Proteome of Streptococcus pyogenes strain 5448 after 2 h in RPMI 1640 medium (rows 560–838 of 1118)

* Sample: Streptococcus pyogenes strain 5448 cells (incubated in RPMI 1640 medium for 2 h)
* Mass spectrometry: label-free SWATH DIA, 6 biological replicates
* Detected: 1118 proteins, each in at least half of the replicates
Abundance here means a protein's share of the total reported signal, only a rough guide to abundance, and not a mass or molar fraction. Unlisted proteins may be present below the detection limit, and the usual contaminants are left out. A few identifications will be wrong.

WP_011285412.1 (metal-dependent transcriptional regulator): 93 ppm; WP_011285766.1 (replicative DNA helicase): 92 ppm; WP_002992349.1 (exodeoxyribonuclease VII large subunit): 92 ppm; WP_002985087.1 (carbamoyl-phosphate synthase small subunit): 92 ppm; WP_010922793.1 (L-serine ammonia-lyase, iron-sulfur-dependent, subunit alpha): 92 ppm; WP_010922487.1 (deoxyribodipyrimidine photo-lyase): 92 ppm; WP_010922191.1: 92 ppm; WP_002982955.1 (DUF536 domain-containing protein): 92 ppm; WP_002983556.1 (glycerol kinase GlpK): 91 ppm; WP_010921865.1 (ABC transporter ATP-binding protein): 91 ppm; WP_010921809.1 (hypothetical protein): 90 ppm; WP_010922729.1 (hypothetical protein): 90 ppm; WP_010921764.1 (transcription-repair coupling factor): 90 ppm; WP_002991432.1 (CDP-diacylglycerol--glycerol-3-phosphate 3-phosphatidyltransferase): 89 ppm; WP_010922297.1 (ABC transporter ATP-binding protein): 89 ppm; WP_009880864.1 (phosphatidylglycerophosphatase A): 89 ppm; WP_010922542.1 (guanylate kinase): 89 ppm; WP_002983907.1 (arginine repressor): 88 ppm; WP_000868345.1 (50S ribosomal protein L36): 88 ppm; WP_010922510.1 (type I-C CRISPR-associated protein Cas7/Csd2): 87 ppm; WP_011285490.1 (dihydroorotase): 87 ppm.
WP_010922376.1 (DNA polymerase III subunit alpha): 87 ppm; WP_002982066.1 (energy-coupling factor transporter ATPase): 87 ppm; WP_011285669.1 (PTS glucose transporter subunit IIC): 86 ppm; WP_014407695.1 (UDP-N-acetylglucosamine--N-acetylmuramyl-(pentapeptide) pyrophosphoryl-undecaprenol N-acetylglucosamine transferase): 85 ppm; WP_002992582.1 (4-alpha-glucanotransferase): 85 ppm; aroB (3-dehydroquinate synthase): 85 ppm; WP_010921871.1 (membrane protein insertase YidC): 85 ppm; WP_010922437.1 (1-acyl-sn-glycerol-3-phosphate acyltransferase): 84 ppm; WP_002988771.1 (hypothetical protein): 84 ppm; WP_010922485.1 (DNA repair protein RecN): 84 ppm; WP_010922268.1 (tRNA uridine-5-carboxymethylaminomethyl(34) synthesis GTPase MnmE): 83 ppm; WP_002990844.1 (DUF2829 domain-containing protein): 83 ppm; WP_010922805.1 (ParB/RepB/Spo0J family partition protein): 83 ppm; WP_002986347.1 (L-ascorbate 6-phosphate lactonase): 82 ppm; WP_010921928.1 (UDP-N-acetylmuramoyl-L-alanyl-D-glutamate--L-lysine ligase): 82 ppm; WP_002984857.1 (YbbR-like domain-containing protein): 82 ppm; WP_002984078.1 (bifunctional biotin--[acetyl-CoA-carboxylase] synthetase/biotin operon repressor): 82 ppm; WP_010922655.1 (type I restriction endonuclease subunit R): 82 ppm; WP_010922151.1 (leucine-rich repeat protein): 81 ppm; WP_011285414.1 (DNA translocase FtsK): 80 ppm; WP_010922757.1 (DNA mismatch repair endonuclease MutL): 80 ppm.
WP_011285365.1 (cholesterol-dependent cytolysin streptolysin O): 80 ppm; WP_002985900.1 (CBS domain-containing protein): 80 ppm; WP_010922338.1 (ABC-F family ATP-binding cassette domain-containing protein): 79 ppm; WP_010922557.1 (glutamate-5-semialdehyde dehydrogenase): 79 ppm; WP_010922123.1 (ABC transporter permease): 79 ppm; WP_002984677.1 (xanthine phosphoribosyltransferase): 78 ppm; WP_002982171.1 (arginine repressor): 77 ppm; WP_002982348.1 (preprotein translocase subunit SecE): 76 ppm; WP_010921880.1 (TatD family deoxyribonuclease): 76 ppm; WP_011285708.1 (tRNA (adenosine(37)-N6)-threonylcarbamoyltransferase complex dimerization subunit type 1 TsaB): 76 ppm; WP_002983750.1 (DUF1912 family protein): 75 ppm; WP_011285506.1 (type II CRISPR RNA-guided endonuclease Cas9): 75 ppm; WP_010922417.1 (polysaccharide deacetylase family protein): 75 ppm; WP_002988904.1 (amino acid ABC transporter permease): 75 ppm; WP_011285458.1 (SDR family NAD(P)-dependent oxidoreductase): 74 ppm; WP_011284536.1 (arsenate reductase family protein): 74 ppm; WP_011054589.1 (hypothetical protein): 74 ppm; WP_002984923.1 (hypothetical protein): 74 ppm; WP_010921866.1 (DNA repair protein RadA): 73 ppm; WP_010922033.1 (N-acetyltransferase): 73 ppm; WP_010922773.1 (DNA mismatch repair protein MutS): 72 ppm.
WP_002989242.1 (redoxin NrdH): 72 ppm; WP_002988715.1 (hypothetical protein): 72 ppm; WP_002990557.1 (aminoacyl-tRNA deacylase): 72 ppm; WP_010921826.1 (hypothetical protein): 71 ppm; WP_010922441.1 (UDP-N-acetylmuramoyl-tripeptide--D-alanyl-D-alanine ligase): 71 ppm; WP_010922653.1 (TIGR01440 family protein): 71 ppm; WP_002984844.1 (PTS mannose/fructose/sorbose/N-acetylgalactosamine transporter subunit IIC): 71 ppm; WP_002985048.1 (PTS transporter subunit IIC): 71 ppm; WP_010922231.1 (hypothetical protein): 70 ppm; WP_010921819.1 (acetyl-CoA C-acetyltransferase): 70 ppm; WP_002990215.1 (DeoR/GlpR transcriptional regulator): 70 ppm; WP_010922111.1 (ABC transporter permease): 70 ppm; WP_002989679.1 (bifunctional riboflavin kinase/FAD synthetase): 70 ppm; WP_010922696.1 (PTS glucose transporter subunit IIABC): 69 ppm; WP_010921781.1 (membrane protein): 69 ppm; WP_010921952.1 (Gfo/Idh/MocA family oxidoreductase): 68 ppm; WP_011285548.1 (class I SAM-dependent methyltransferase): 68 ppm; potA (Spermidine/putrescine import ATP-binding protein PotA): 68 ppm; WP_010922130.1 (DUF1972 domain-containing protein): 67 ppm; WP_002984457.1 (amino acid ABC transporter ATP-binding protein): 67 ppm; WP_002993834.1 (V-type ATP synthase subunit K): 67 ppm.
WP_002983376.1 (HIT family protein): 67 ppm; WP_010922153.1 (ribosome maturation factor RimM): 67 ppm; WP_010921934.1 (copper homeostasis protein CutC): 66 ppm; WP_010922754.1 (competence/damage-inducible protein A): 66 ppm; WP_010921808.1 (Hsp33 family molecular chaperone HslO): 66 ppm; WP_011285745.1 (CHAP domain-containing protein): 65 ppm; WP_010922625.1 (glycoside hydrolase family 32 protein): 65 ppm; WP_002985509.1 (HD domain-containing protein): 65 ppm; WP_002985953.1 (zinc metalloprotease HtpX): 65 ppm; WP_002992583.1 (LacI family transcriptional regulator): 64 ppm; WP_002983819.1 (16S rRNA (guanine(966)-N(2))-methyltransferase RsmD): 64 ppm; WP_010922243.1 (Mur ligase family protein): 64 ppm; WP_002993251.1 (hypothetical protein): 63 ppm; WP_002984698.1 (CYTH domain-containing protein): 63 ppm; WP_002991237.1 (response regulator transcription factor): 63 ppm; WP_011285462.1 (zinc ABC transporter substrate-binding protein AdcA): 63 ppm; WP_010921896.1 (nicotinate-nucleotide adenylyltransferase): 62 ppm; WP_010922149.1 (FtsX-like permease family protein): 62 ppm; WP_002989831.1 (cysteine desulfurase): 62 ppm; WP_010921805.1 (pyrroline-5-carboxylate reductase): 62 ppm; WP_002987884.1 (NAD glycohydrolase inhibitor): 61 ppm.
WP_002992274.1 (NupC/NupG family nucleoside CNT transporter): 61 ppm; WP_002983586.1 (16S rRNA (cytosine(1402)-N(4))-methyltransferase RsmH): 60 ppm; WP_010921864.1 (ABC transporter ATP-binding protein): 60 ppm; WP_011285662.1 (ABC transporter permease): 60 ppm; WP_010922715.1 (M protein trans-acting positive regulator): 60 ppm; WP_015055883.1 (phosphoribosylformylglycinamidine synthase): 59 ppm; WP_010921888.1 (cysteine desulfurase): 59 ppm; WP_010922751.1 (membrane protein): 58 ppm; WP_002988898.1 (penicillin-binding protein): 58 ppm; WP_010922691.1 (D-tyrosyl-tRNA(Tyr) deacylase): 57 ppm; WP_010922694.1 (class Ib ribonucleoside-diphosphate reductase assembly flavoprotein NrdI): 57 ppm; WP_002983930.1 (transcription repressor NadR): 57 ppm; WP_010921813.1 (FCT-2 pilus minor pilin FctB): 57 ppm; WP_010921795.1 (penicillin-binding protein): 57 ppm; WP_002986029.1 (adaptor protein MecA): 57 ppm; WP_010922161.1 (DegV family protein): 57 ppm; WP_002988657.1 (hypothetical protein): 57 ppm; WP_002991016.1 (primosomal protein DnaI): 57 ppm; WP_002985428.1 (DNA-binding protein WhiA): 56 ppm; WP_010921915.1 (nucleoside-triphosphate diphosphatase): 56 ppm; WP_002984893.1 (SDR family oxidoreductase): 55 ppm.
WP_010922155.1 (NAD(P)/FAD-dependent oxidoreductase): 55 ppm; WP_011285487.1 (dihydrofolate reductase): 55 ppm; WP_010922500.1 (aspartate--ammonia ligase): 55 ppm; WP_010921927.1 (iron-hydroxamate ABC transporter substrate-binding protein): 54 ppm; WP_002994282.1 (hypothetical protein): 54 ppm; WP_010922232.1 (fibronectin/fibrinogen-binding protein): 54 ppm; WP_010922499.1 (PDZ domain-containing protein): 53 ppm; nanE (Putative N-acetylmannosamine-6-phosphate 2-epimerase): 53 ppm; WP_002988670.1 (hypothetical protein): 53 ppm; WP_010921904.1 (16S rRNA (guanine(527)-N(7))-methyltransferase RsmG): 53 ppm; WP_010922230.1 (8-oxo-dGTP diphosphatase): 53 ppm; WP_010922518.1 (class I SAM-dependent methyltransferase): 53 ppm; WP_010922050.1 (MBL fold metallo-hydrolase): 52 ppm; WP_002985941.1 (transcriptional repressor NrdR): 52 ppm; WP_010922619.1 (alanine racemase): 52 ppm; WP_002988920.1 (amino acid permease): 52 ppm; WP_010922407.1 (3-phosphoshikimate 1-carboxyvinyltransferase): 52 ppm; WP_002985072.1 (KH domain-containing protein): 52 ppm; WP_010922346.1 (phosphopantothenate--cysteine ligase): 51 ppm; WP_010921912.1 (acylphosphatase): 51 ppm; WP_010922385.1 (maltodextrose utilization protein MalA): 51 ppm.
WP_010922311.1 (diacylglycerol kinase family lipid kinase): 51 ppm; WP_010921777.1 (phosphoribosylamine--glycine ligase): 51 ppm; WP_010922289.1 (NADP-dependent malic enzyme): 50 ppm; WP_011285461.1 (C69 family dipeptidase): 50 ppm; WP_002989056.1 (arginine regulator): 50 ppm; WP_010922028.1 (glutathione peroxidase): 50 ppm; WP_010922799.1 (UTP--glucose-1-phosphate uridylyltransferase HasC): 50 ppm; WP_011285584.1 (helix-turn-helix transcriptional regulator): 50 ppm; WP_010922266.1 (excinuclease ABC subunit UvrC): 50 ppm; WP_010922035.1 (LacI family transcriptional regulator): 50 ppm; WP_000812013.1 (ABC transporter ATP-binding protein): 49 ppm; WP_010922627.1 (aminopeptidase P family protein): 49 ppm; WP_002987907.1 (3-keto-L-gulonate-6-phosphate decarboxylase UlaD): 49 ppm; WP_002990110.1 (single-stranded-DNA-specific exonuclease RecJ): 49 ppm; WP_010921877.1 (N-acetylneuraminate lyase): 49 ppm; WP_010921822.1 (V-type ATP synthase subunit C): 49 ppm; WP_010922363.1 (DUF2130 domain-containing protein): 48 ppm; WP_002985748.1 (rRNA maturation RNase YbeY): 48 ppm; WP_002988938.1 (S-ribosylhomocysteine lyase): 48 ppm; WP_002986446.1 (RidA family protein): 48 ppm; folB (Dihydroneopterin aldolase): 48 ppm.
WP_010922330.1 (citrate lyase subunit alpha): 47 ppm; WP_011285697.1 (PTS beta-glucoside transporter subunit IIBCA): 47 ppm; WP_011285632.1 (DUF4177 domain-containing protein): 47 ppm; WP_002987920.1 (peroxide-responsive transcriptional repressor PerR): 47 ppm; WP_010921933.1 (16S rRNA (cytidine(1402)-2'-O)-methyltransferase): 47 ppm; WP_004218947.1 (aspartate carbamoyltransferase): 46 ppm; WP_009880881.1 (histidine phosphatase family protein): 46 ppm; WP_002984641.1 (sortase): 46 ppm; WP_011285481.1 (tRNA 4-thiouridine(8) synthase ThiI): 45 ppm; WP_002984124.1 (diaminopimelate epimerase): 45 ppm; WP_002992186.1 (Holliday junction branch migration protein RuvA): 45 ppm; WP_002985169.1 (glycosyltransferase family 2 protein): 45 ppm; WP_010922679.1 (NAD(P)H-dependent oxidoreductase): 45 ppm; WP_010922345.1 (LLM class flavin-dependent oxidoreductase): 45 ppm; WP_010921898.1 (nucleotidyltransferase): 45 ppm; WP_002982063.1 (energy-coupling factor transporter ATPase): 45 ppm; WP_010922568.1 (DegV domain-containing protein): 44 ppm; WP_002983657.1 (16S rRNA (cytosine(967)-C(5))-methyltransferase RsmB): 44 ppm; WP_010922741.1 (formimidoylglutamase): 44 ppm; WP_002987671.1 (RNA-binding S4 domain-containing protein): 44 ppm; WP_002985067.1 (hypothetical protein): 44 ppm.
WP_011285356.1 (DUF4479 domain-containing protein): 43 ppm; WP_010922242.1 (glutamine amidotransferase): 43 ppm; WP_002983821.1 (pantetheine-phosphate adenylyltransferase): 43 ppm; WP_002984663.1 (threonylcarbamoyl-AMP synthase): 43 ppm; WP_002983037.1 (Crp/Fnr family transcriptional regulator): 43 ppm; WP_002994187.1 (glycosyltransferase family 4 protein): 43 ppm; WP_002982615.1 (MarR family transcriptional regulator): 43 ppm; WP_010921916.1 (metallophosphoesterase): 43 ppm; WP_010922651.1 (alpha/beta hydrolase): 43 ppm; WP_010922358.1 (phosphate ABC transporter permease PstA): 42 ppm; WP_010922305.1 (nucleoid-associated protein): 42 ppm; WP_010922498.1 (DUF1027 domain-containing protein): 42 ppm; WP_011285504.1 (acyl-[acyl-carrier-protein] thioesterase): 42 ppm; WP_010922405.1 (LytR family transcriptional regulator): 42 ppm; WP_002990568.1 (U32 family peptidase): 42 ppm; WP_010921977.1 (DUF853 domain-containing protein): 42 ppm; WP_002990953.1 (HlyC/CorC family transporter): 41 ppm; WP_010921908.1 (hypothetical protein): 40 ppm; WP_011285631.1 (helix-turn-helix transcriptional regulator): 40 ppm; WP_002986367.1 (PTS sugar transporter subunit IIB): 40 ppm; WP_002984945.1 (YihA family ribosome biogenesis GTP-binding protein): 40 ppm.
WP_010921902.1 (serine/threonine transporter SstT): 40 ppm; WP_010921991.1 (chromosome segregation protein SMC): 40 ppm; WP_002989989.1 (esterase family protein): 40 ppm; WP_010922531.1 (sensor histidine kinase): 39 ppm; WP_002988493.1 (hypothetical protein): 39 ppm; WP_010922244.1 (TIGR00159 family protein): 39 ppm; WP_010922558.1 (glutamate 5-kinase): 39 ppm; WP_015055884.1 (5-(carboxyamino)imidazole ribonucleotide mutase): 38 ppm; WP_002983486.1 (YlxR family protein): 38 ppm; WP_002990104.1 (tRNA (adenine-N(1))-methyltransferase): 38 ppm; WP_010922027.1 (DUF4430 domain-containing protein): 38 ppm; WP_031499440.1 (ribosome maturation factor RimP): 37 ppm; WP_011285480.1 (cysteine desulfurase): 37 ppm; WP_002995654.1 (extracellular solute-binding protein): 37 ppm; M6_Spy1614 (Uncharacterized protein Spy1614): 37 ppm; WP_010922118.1 (F0F1 ATP synthase subunit delta): 37 ppm; WP_002992417.1 (amino acid ABC transporter permease): 37 ppm; WP_010922170.1 (hydroxymethylglutaryl-CoA reductase, degradative): 36 ppm; WP_009880751.1 (tRNA (adenosine(37)-N6)-threonylcarbamoyltransferase complex ATPase subunit type 1 TsaE): 36 ppm; WP_010922260.1 (response regulator transcription factor): 36 ppm; WP_011284617.1 (HAD family hydrolase): 35 ppm.
WP_002985686.1 (lactoylglutathione lyase): 35 ppm; WP_002989103.1 (NUDIX hydrolase): 35 ppm; WP_002992823.1 (trehalose operon repressor): 35 ppm; WP_011285629.1 (TIGR02391 family protein): 35 ppm; WP_002988439.1 (hypothetical protein): 35 ppm; WP_010922298.1 (ABC transporter permease/substrate-binding protein): 35 ppm; spx (Global transcriptional regulator Spx): 35 ppm; WP_010922792.1 (L-serine ammonia-lyase, iron-sulfur-dependent, subunit beta): 35 ppm; WP_002983746.1 (3-deoxy-7-phosphoheptulonate synthase): 35 ppm; WP_011285397.1 (DEAD/DEAH box helicase): 34 ppm; WP_002988861.1 (isoprenylcysteine carboxyl methyltransferase): 34 ppm; WP_011285597.1 (DEAD/DEAH box helicase): 34 ppm; WP_010922334.1 (hypothetical protein): 33 ppm; WP_010921881.1 (ribosome small subunit-dependent GTPase A): 33 ppm; WP_010922413.1 (DNA polymerase III subunit gamma/tau): 33 ppm; WP_002990295.1 (metal-sulfur cluster assembly factor): 33 ppm; WP_010922414.1 (GAF domain-containing protein): 33 ppm; WP_002992262.1 (helix-turn-helix transcriptional regulator): 33 ppm; srtF (Lantibiotic transport ATP-binding protein SrtF): 33 ppm; WP_010921963.1 (S1 RNA-binding domain-containing protein): 33 ppm; WP_002984738.1 (ABC transporter substrate-binding protein): 32 ppm.
WP_002982907.1 (DUF1447 family protein): 31 ppm; WP_047343333.1 (YSIRK signal domain/LPXTG anchor domain surface protein): 31 ppm; WP_010922674.1 (transaldolase): 31 ppm; WP_010922486.1 (bifunctional methylenetetrahydrofolate dehydrogenase/methenyltetrahydrofolate cyclohydrolase): 31 ppm; WP_002985011.1 (DUF1149 family protein): 31 ppm; WP_002985094.1 (RluA family pseudouridine synthase): 31 ppm; WP_010922169.1 (type 2 isopentenyl-diphosphate Delta-isomerase): 31 ppm; WP_002990245.1 (uracil permease): 31 ppm; WP_009880741.1 (recombination regulator RecX): 31 ppm; WP_011285556.1 (hypothetical protein): 31 ppm; WP_047343329.1 (cardiolipin synthase): 31 ppm; WP_010921791.1 (metal ABC transporter ATP-binding protein): 30 ppm; WP_010922331.1 (citrate lyase holo-[acyl-carrier protein] synthase): 30 ppm; WP_002985641.1 (MBL fold metallo-hydrolase): 30 ppm; WP_010922567.1 (Na/Pi cotransporter family protein): 30 ppm; WP_002983443.1 (hypothetical protein): 30 ppm; WP_002985833.1 (hypothetical protein): 30 ppm; WP_010922349.1 (ABC transporter permease): 29 ppm; WP_002988784.1 (phage major tail protein, TP901-1 family): 29 ppm; WP_010921965.1 (LysM peptidoglycan-binding domain-containing protein): 29 ppm; WP_002985996.1 (YqeG family HAD IIIA-type phosphatase): 29 ppm.
WP_010922154.1 (tRNA (guanosine(37)-N1)-methyltransferase TrmD): 29 ppm; WP_020750203.1 (transporter substrate-binding domain-containing protein): 29 ppm; WP_002988634.1 (DUF956 family protein): 29 ppm; WP_011285646.1 (type I-C CRISPR-associated protein Cas8c/Csd1): 29 ppm; WP_010922438.1 (tRNA1(Val) (adenine(37)-N6)-methyltransferase): 29 ppm; WP_002983741.1 (cupin domain-containing protein): 29 ppm.